Title: ATP-dependent RNA helicase (DDX51) in Sus scrofa

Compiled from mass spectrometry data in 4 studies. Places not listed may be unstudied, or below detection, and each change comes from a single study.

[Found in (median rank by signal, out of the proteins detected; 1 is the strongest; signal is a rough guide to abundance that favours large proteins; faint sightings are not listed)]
granulosa cells	no. 1400 of 3100 (1 study)
pancreas	no. 3100 of 6900 (1 study)
liver	no. 3000 of 5600 (1 study)
pancreatic ductal organoids	no. 4300 of 8300 (1 study)